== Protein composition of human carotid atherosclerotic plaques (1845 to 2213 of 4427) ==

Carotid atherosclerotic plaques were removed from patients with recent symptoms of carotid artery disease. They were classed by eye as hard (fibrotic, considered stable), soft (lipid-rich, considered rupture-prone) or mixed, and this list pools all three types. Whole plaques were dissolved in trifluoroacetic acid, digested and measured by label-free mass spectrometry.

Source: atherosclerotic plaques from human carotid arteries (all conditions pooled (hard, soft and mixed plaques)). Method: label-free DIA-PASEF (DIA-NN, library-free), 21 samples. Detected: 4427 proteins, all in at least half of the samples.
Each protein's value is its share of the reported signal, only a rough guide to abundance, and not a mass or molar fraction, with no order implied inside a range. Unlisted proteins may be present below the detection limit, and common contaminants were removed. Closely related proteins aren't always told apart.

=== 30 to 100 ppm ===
AARS1 (Alanine--tRNA ligase, cytoplasmic); ABHD10 (Palmitoyl-protein thioesterase ABHD10, mitochondrial); ABHD12 (Lysophosphatidylserine lipase ABHD12); ABHD14B (Putative protein-lysine deacylase ABHD14B); ACOT7 (Cytosolic acyl coenzyme A thioester hydrolase); ACOX1 (Peroxisomal acyl-coenzyme A oxidase 1); ACP5 (Tartrate-resistant acid phosphatase type 5); ADAM10 (Disintegrin and metalloproteinase domain-containing protein 10); ADAM9 (Disintegrin and metalloproteinase domain-containing protein 9).
ADD2 (Beta-adducin); ADD3 (Gamma-adducin); AGK (Acylglycerol kinase, mitochondrial); AGL (Glycogen debranching enzyme); AGTRAP (Type-1 angiotensin II receptor-associated protein); AHSA1 (Activator of 90 kDa heat shock protein ATPase homolog 1); AIFM2 (Ferroptosis suppressor protein 1); AKR1C3 (Aldo-keto reductase family 1 member C3); ALDH3A2 (Aldehyde dehydrogenase family 3 member A2).
ALDH6A1 (Methylmalonate-semialdehyde/malonate-semialdehyde dehydrogenase [acylating], mitochondrial); AMPD2 (AMP deaminase 2); ANGPTL2 (Angiopoietin-related protein 2); ANP32B (Acidic leucine-rich nuclear phosphoprotein 32 family member B); ANP32E (Acidic leucine-rich nuclear phosphoprotein 32 family member E); APEX1 (DNA repair nuclease/redox regulator APEX1); APPL2 (DCC-interacting protein 13-beta); ARAP1 (Arf-GAP with Rho-GAP domain, ANK repeat and PH domain-containing protein 1); ARHGAP18 (Rho GTPase-activating protein 18).
ARPC1A (Actin-related protein 2/3 complex subunit 1A); ATL2 (Atlastin-2); ATP6V0A1 (V-type proton ATPase 116 kDa subunit a 1); ATP6V0D2 (V-type proton ATPase subunit d 2); BAG2 (BAG family molecular chaperone regulator 2); BCHE (Cholinesterase); BDH2 (Dehydrogenase/reductase SDR family member 6); BRK1 (Protein BRICK1); BTF3L4 (Transcription factor BTF3 homolog 4).
C11orf54 (Ester hydrolase C11orf54); C1RL (Complement C1r subcomponent-like protein); CAB39L (Calcium-binding protein 39-like); CAD (Multifunctional protein CAD); CASP1 (Caspase-1); CCDC47 (PAT complex subunit CCDC47); CCDC6 (Coiled-coil domain-containing protein 6); CCS (Copper chaperone for superoxide dismutase); CD4 (T-cell surface glycoprotein CD4).
CD63 (CD63 antigen); CDK18 (Cyclin-dependent kinase 18); CDK5RAP3 (CDK5 regulatory subunit-associated protein 3); CHCHD3 (MICOS complex subunit MIC19); CHID1 (Chitinase domain-containing protein 1); CISD2 (CDGSH iron-sulfur domain-containing protein 2); CKB (Creatine kinase B-type); CMA1 (Chymase); CMBL (Carboxymethylenebutenolidase homolog).
CNBP (CCHC-type zinc finger nucleic acid binding protein); CNPY2 (Protein canopy homolog 2); COASY (Bifunctional coenzyme A synthase); COG3 (Conserved oligomeric Golgi complex subunit 3); COL5A3 (Collagen alpha-3(V) chain); COPS5 (COP9 signalosome complex subunit 5); CPNE2 (Copine-2); CPT1A (Carnitine O-palmitoyltransferase 1, liver isoform); CSDE1 (Cold shock domain-containing protein E1).
CSNK2A1 (Casein kinase II subunit alpha); CSNK2B (Casein kinase II subunit beta); CTSA (Lysosomal protective protein); CUL3 (Cullin-3); CUL4A/CUL4B (Cullin-4A); CYB5B (Cytochrome b5 type B); CYTH1 (Cytohesin-1); DAB2 (Disabled homolog 2); DBNL (Drebrin-like protein).
DDI2 (Protein DDI1 homolog 2); DEK (Protein DEK); DHRS1 (Dehydrogenase/reductase SDR family member 1); DHRS4 (Dehydrogenase/reductase SDR family member 4); DIAPH2 (Protein diaphanous homolog 2); DLD (Dihydrolipoyl dehydrogenase, mitochondrial); DMD (Dystrophin); DNAJB1 (DnaJ homolog subfamily B member 1); DNAJB4 (DnaJ homolog subfamily B member 4).
DNAJC13 (DnaJ homolog subfamily C member 13); DNAJC8 (DnaJ homolog subfamily C member 8); DNPEP (Aspartyl aminopeptidase); DNPH1 (5-hydroxymethyl-dUMP N-hydrolase); DOCK2 (Dedicator of cytokinesis protein 2); DPM1 (Dolichol-phosphate mannosyltransferase subunit 1); DPP7 (Dipeptidyl peptidase 2); DRAP1 (Dr1-associated corepressor); DTX3L (E3 ubiquitin-protein ligase DTX3L).
DUSP23 (Dual specificity protein phosphatase 23); DYNC1I2 (Cytoplasmic dynein 1 intermediate chain 2); DYNC1LI1 (Cytoplasmic dynein 1 light intermediate chain 1); DYNC1LI2 (Cytoplasmic dynein 1 light intermediate chain 2); ECHDC1 (Ethylmalonyl-CoA decarboxylase); EEF1E1 (Eukaryotic translation elongation factor 1 epsilon-1); EHD3 (EH domain-containing protein 3); EIF2B3 (Translation initiation factor eIF2B subunit gamma); EIF3K (Eukaryotic translation initiation factor 3 subunit K).
EIF3M (Eukaryotic translation initiation factor 3 subunit M); EIF4A3 (Eukaryotic initiation factor 4A-III); EIF4B (Eukaryotic translation initiation factor 4B); ELAVL1 (ELAV-like protein 1); ELMO2 (Engulfment and cell motility protein 2); EMC1 (ER membrane protein complex subunit 1); EML1 (Echinoderm microtubule-associated protein-like 1); EML4 (Echinoderm microtubule-associated protein-like 4); ENPP1 (Ectonucleotide pyrophosphatase/phosphodiesterase family member 1).
EPS15 (Epidermal growth factor receptor substrate 15); EPX (Eosinophil peroxidase); ERLEC1 (Endoplasmic reticulum lectin 1); ERLIN1 (Erlin-1); ESAM (Endothelial cell-selective adhesion molecule); F11R (Junctional adhesion molecule A); FAM114A2 (Protein FAM114A2); FARP1 (FERM, ARHGEF and pleckstrin domain-containing protein 1); FCGR2C (Low affinity immunoglobulin gamma Fc region receptor II-c).
FCGR3A (Low affinity immunoglobulin gamma Fc region receptor III-A); FKBP15 (FK506-binding protein 15); FMNL1 (Formin-like protein 1); FOLR2 (Folate receptor beta); FST (Follistatin); FUBP1 (Far upstream element-binding protein 1); FUCA2 (Plasma alpha-L-fucosidase); GBP2 (Guanylate-binding protein 2); GCLC (Glutamate--cysteine ligase catalytic subunit).
GCN1 (Stalled ribosome sensor GCN1); GJA1 (Gap junction alpha-1 protein); GK (Glycerol kinase); GM2A (Ganglioside GM2 activator); GMDS (GDP-mannose 4,6 dehydratase); GMPPA (Mannose-1-phosphate guanylyltransferase regulatory subunit alpha); GNG10 (Guanine nucleotide-binding protein G(I)/G(S)/G(O) subunit gamma-10); GOLGA4 (Golgin subfamily A member 4); GORASP2 (Golgi reassembly-stacking protein 2).
GOT1 (Aspartate aminotransferase, cytoplasmic); GPS1 (COP9 signalosome complex subunit 1); GPX4 (Phospholipid hydroperoxide glutathione peroxidase GPX4); GSPT1 (Eukaryotic peptide chain release factor GTP-binding subunit ERF3A); GSTM2 (Glutathione S-transferase Mu 2); GUK1 (Guanylate kinase); H3-3A (Histone H3.3); H6PD (GDH/6PGL endoplasmic bifunctional protein); HCLS1 (Hematopoietic lineage cell-specific protein).
HDAC1/HDAC2 (Histone deacetylase 1); HDGFL3 (Hepatoma-derived growth factor-related protein 3); HEBP2 (Heme-binding protein 2); HGFAC (Hepatocyte growth factor activator serine protease); HGS (Hepatocyte growth factor-regulated tyrosine kinase substrate); HMGCL (Hydroxymethylglutaryl-CoA lyase, mitochondrial); HNRNPDL (Heterogeneous nuclear ribonucleoprotein D-like); HNRNPL (Heterogeneous nuclear ribonucleoprotein L); HNRNPUL2 (Heterogeneous nuclear ribonucleoprotein U-like protein 2).
HPCAL1 (Hippocalcin-like protein 1); HS1BP3 (HCLS1-binding protein 3); HSPB8 (Heat shock protein beta-8); IGLV3-19 (Immunoglobulin lambda variable 3-19); IKBIP (Inhibitor of nuclear factor kappa-B kinase-interacting protein); INHBA (Inhibin beta A chain); IPO9 (Importin-9); IRAG1 (Inositol 1,4,5-triphosphate receptor associated 1); ITGA2B (Integrin alpha-IIb).
ITPA (Inosine triphosphate pyrophosphatase); IVD (Isovaleryl-CoA dehydrogenase, mitochondrial); KHSRP (Far upstream element-binding protein 2); KIF2A (Kinesin-like protein KIF2A); KPNA4 (Importin subunit alpha-3); L3HYPDH (Trans-3-hydroxy-L-proline dehydratase); LAMA2 (Laminin subunit alpha-2); LCAT (Phosphatidylcholine-sterol acyltransferase); LEFTY2 (Left-right determination factor 2).
LHPP (Phospholysine phosphohistidine inorganic pyrophosphate phosphatase); LIMS2 (LIM and senescent cell antigen-like-containing domain protein 2); LIMS3/LIMS4 (LIM and senescent cell antigen-like-containing domain protein 3); LOX (Protein-lysine 6-oxidase); LPCAT2 (Lysophosphatidylcholine acyltransferase 2); LRPAP1 (Alpha-2-macroglobulin receptor-associated protein); LSM1 (U6 snRNA-associated Sm-like protein LSm1); LSM2 (U6 snRNA-associated Sm-like protein LSm2); MAN2B1 (Lysosomal alpha-mannosidase).
MAOA (Amine oxidase [flavin-containing] A); MAP2K2/MAP2K1 (Dual specificity mitogen-activated protein kinase kinase 2); MAT2A (S-adenosylmethionine synthase isoform type-2); MBL2 (Mannose-binding protein C); MCTS1 (Malignant T-cell-amplified sequence 1); MFAP5 (Microfibrillar-associated protein 5); MOB4 (MOB-like protein phocein); MPDU1 (Mannose-P-dolichol utilization defect 1 protein); MRGPRF (Mas-related G-protein coupled receptor member F).
MRPL1 (Large ribosomal subunit protein uL1m); MTAP (S-methyl-5'-thioadenosine phosphorylase); MTMR6 (Phosphatidylinositol-3,5-bisphosphate 3-phosphatase MTMR6); MYO1G (Unconventional myosin-Ig); MYO9B (Unconventional myosin-IXb); NAE1 (NEDD8-activating enzyme E1 regulatory subunit); NAPG (Gamma-soluble NSF attachment protein); NASP (Nuclear autoantigenic sperm protein); NCALD (Neurocalcin-delta).
NCF2 (Neutrophil cytosol factor 2); NCF4 (Neutrophil cytosol factor 4); NCLN (BOS complex subunit NCLN); NDUFA11 (NADH dehydrogenase [ubiquinone] 1 alpha subcomplex subunit 11); NDUFA2 (NADH dehydrogenase [ubiquinone] 1 alpha subcomplex subunit 2); NDUFB10 (NADH dehydrogenase [ubiquinone] 1 beta subcomplex subunit 10); NDUFS2 (NADH dehydrogenase [ubiquinone] iron-sulfur protein 2, mitochondrial); NDUFV1 (NADH dehydrogenase [ubiquinone] flavoprotein 1, mitochondrial); NECAP2 (Adaptin ear-binding coat-associated protein 2).
NEK7 (Serine/threonine-protein kinase Nek7); NHP2 (H/ACA ribonucleoprotein complex subunit 2); NIPSNAP2 (Protein NipSnap homolog 2); NMT1 (Glycylpeptide N-tetradecanoyltransferase 1); NOP56 (Nucleolar protein 56); NPLOC4 (Nuclear protein localization protein 4 homolog); NPTN (Neuroplastin); NSFL1C (NSFL1 cofactor p47); NUDC (Nuclear migration protein nudC).
NUDT21 (Cleavage and polyadenylation specificity factor subunit 5); NUDT5 (ADP-sugar pyrophosphatase); NUP155 (Nuclear pore complex protein Nup155); NUP85 (Nuclear pore complex protein Nup85); NUP93 (Nuclear pore complex protein Nup93); OCIAD1 (OCIA domain-containing protein 1); OPA3 (Optic atrophy 3 protein); PABPC4 (Polyadenylate-binding protein 4); PABPN1 (Polyadenylate-binding protein 2).
PACSIN3 (Protein kinase C and casein kinase substrate in neurons protein 3); PAK2 (Serine/threonine-protein kinase PAK 2); PAWR (PRKC apoptosis WT1 regulator protein); PBXIP1 (Pre-B-cell leukemia transcription factor-interacting protein 1); PCBD1 (Pterin-4-alpha-carbinolamine dehydratase); PCSK9 (Proprotein convertase subtilisin/kexin type 9); PDGFA (Platelet-derived growth factor subunit A); PDGFRB (Platelet-derived growth factor receptor beta); PDIA5 (Protein disulfide-isomerase A5).
PFDN2 (Prefoldin subunit 2); PFDN5 (Prefoldin subunit 5); PFDN6 (Prefoldin subunit 6); PHKA1 (Phosphorylase b kinase regulatory subunit alpha, skeletal muscle isoform); PIP5K1C (Phosphatidylinositol 4-phosphate 5-kinase type-1 gamma); PITRM1 (Presequence protease, mitochondrial); PLBD2 (Putative phospholipase B-like 2); PLCB2 (1-phosphatidylinositol 4,5-bisphosphate phosphodiesterase beta-2); PLCD1 (1-phosphatidylinositol 4,5-bisphosphate phosphodiesterase delta-1).
PLPBP (Pyridoxal phosphate homeostasis protein); PMM2 (Phosphomannomutase 2); PMVK (Phosphomevalonate kinase); PODXL (Podocalyxin); POGLUT3 (Protein O-glucosyltransferase 3); PPBP (Platelet basic protein); PPFIA1 (Liprin-alpha-1); PPP1R12B (Protein phosphatase 1 regulatory subunit 12B); PPP4C (Serine/threonine-protein phosphatase 4 catalytic subunit).
PRAF2 (PRA1 family protein 2); PREP (Prolyl endopeptidase); PRPF19 (Pre-mRNA-processing factor 19); PRPF8 (Pre-mRNA-processing-splicing factor 8); PRPS1 (Ribose-phosphate pyrophosphokinase 1); PRXL2A (Peroxiredoxin-like 2A); PSMB6 (Proteasome subunit beta type-6); PSMB8 (Proteasome subunit beta type-8); PTER (N-acetyltaurine hydrolase).
PTGR1 (Prostaglandin reductase 1); PTK2 (Focal adhesion kinase 1); PTPN6 (Tyrosine-protein phosphatase non-receptor type 6); PTPRA (Receptor-type tyrosine-protein phosphatase alpha); PTX3 (Pentraxin-related protein PTX3); PUF60 (Poly(U)-binding-splicing factor PUF60); PYCARD (Apoptosis-associated speck-like protein containing a CARD); RAB27B/RAB27A (Ras-related protein Rab-27B); RAB34 (Ras-related protein Rab-34).
RAB5A (Ras-related protein Rab-5A); RAB5B (Ras-related protein Rab-5B); RABGGTA (Geranylgeranyl transferase type-2 subunit alpha); RABL6 (Rab-like protein 6); RAP1GDS1 (Rap1 GTPase-GDP dissociation stimulator 1); RCN3 (Reticulocalbin-3); RDH14 (Retinol dehydrogenase 14); RDX (Radixin); REEP5 (Receptor expression-enhancing protein 5).
RNASE1 (Ribonuclease pancreatic); RO60 (RNA-binding protein RO60); ROCK2 (Rho-associated protein kinase 2); RPL28 (Large ribosomal subunit protein eL28); RPL38 (Large ribosomal subunit protein eL38); RPRD1B (Regulation of nuclear pre-mRNA domain-containing protein 1B); RPS15 (Small ribosomal subunit protein uS19); RPS17 (Small ribosomal subunit protein eS17); RRAD (GTP-binding protein RAD).
RRAGA (Ras-related GTP-binding protein A); RSL1D1 (Ribosomal L1 domain-containing protein 1); RTCA (RNA 3'-terminal phosphate cyclase); SAP18 (Histone deacetylase complex subunit SAP18); SCARF2 (Scavenger receptor class F member 2); SCYL1 (N-terminal kinase-like protein); SEC13 (Protein SEC13 homolog); SEC24D (Protein transport protein Sec24D); SEL1L (Protein sel-1 homolog 1).
SERPINB8 (Serpin B8); SF3B2 (Splicing factor 3B subunit 2); SGPL1 (Sphingosine-1-phosphate lyase 1); SH3GL1 (Endophilin-A2); SH3GLB1 (Endophilin-B1); SH3PXD2B (SH3 and PX domain-containing protein 2B); SHMT2 (Serine hydroxymethyltransferase, mitochondrial); SIRPA (Tyrosine-protein phosphatase non-receptor type substrate 1); SLC15A3 (Solute carrier family 15 member 3).
SLC1A4 (Neutral amino acid transporter A); SLC27A3 (Long-chain fatty acid transport protein 3); SLC44A1 (Choline transporter-like protein 1); SLPI (Antileukoproteinase); SMS (Spermine synthase); SNRNP70 (U1 small nuclear ribonucleoprotein 70 kDa); SNU13 (NHP2-like protein 1); SPR (Sepiapterin reductase); SRP68 (Signal recognition particle subunit SRP68).
SRP9 (Signal recognition particle 9 kDa protein); SRSF10 (Serine/arginine-rich splicing factor 10); SRSF11 (Serine/arginine-rich splicing factor 11); SRSF6 (Serine/arginine-rich splicing factor 6); STAM2 (Signal transducing adapter molecule 2); STAT6 (Signal transducer and activator of transcription 6); STEAP4 (Metalloreductase STEAP4); STK10 (Serine/threonine-protein kinase 10); STRAP (Serine-threonine kinase receptor-associated protein).
STX4 (Syntaxin-4); SUGT1 (Protein SGT1 homolog); SULT1A1 (Sulfotransferase 1A1); SUN1 (SUN domain-containing protein 1); SUN2 (SUN domain-containing protein 2); SYK (Tyrosine-protein kinase SYK); TARS1 (Threonine--tRNA ligase 1, cytoplasmic); TBCA (Tubulin-specific chaperone A); TBXAS1 (Thromboxane-A synthase).
TECR (Very-long-chain enoyl-CoA reductase); TFG (Protein TFG); TGFB1 (Transforming growth factor beta-1 proprotein); TIMM44 (Mitochondrial import inner membrane translocase subunit TIM44); TKFC (Triokinase/FMN cyclase); TLN2 (Talin-2); TM9SF2 (Transmembrane 9 superfamily member 2); TMED4 (Transmembrane emp24 domain-containing protein 4); TMEM33 (Transmembrane protein 33).
TNFAIP8 (Tumor necrosis factor alpha-induced protein 8); TNPO1 (Transportin-1); TNPO3 (Transportin-3); TOMM22 (Mitochondrial import receptor subunit TOM22 homolog); TPBG (Trophoblast glycoprotein); TRA2A (Transformer-2 protein homolog alpha); TRAPPC4 (Trafficking protein particle complex subunit 4); TRIM47 (E3 ubiquitin-protein ligase TRIM47); TSN (Translin).
UAP1L1 (UDP-N-acetylhexosamine pyrophosphorylase-like protein 1); UBA2 (SUMO-activating enzyme subunit 2); UBE2I (SUMO-conjugating enzyme UBC9); UBE2Z (Ubiquitin-conjugating enzyme E2 Z); UFD1 (Ubiquitin recognition factor in ER-associated degradation protein 1); UQCRB (Cytochrome b-c1 complex subunit 7); UQCRFS1 (Cytochrome b-c1 complex subunit Rieske, mitochondrial); UQCRH (Cytochrome b-c1 complex subunit 6, mitochondrial); UROD (Uroporphyrinogen decarboxylase).
USP15 (Ubiquitin carboxyl-terminal hydrolase 15); VAMP8 (Vesicle-associated membrane protein 8); VPS18 (Vacuolar protein sorting-associated protein 18 homolog); VPS36 (Vacuolar protein-sorting-associated protein 36); WASHC4 (WASH complex subunit 4); WASL (Actin nucleation-promoting factor WASL); XPO7 (Exportin-7); YBX3/YBX1 (Y-box-binding protein 3); ZG16 (Zymogen granule membrane protein 16).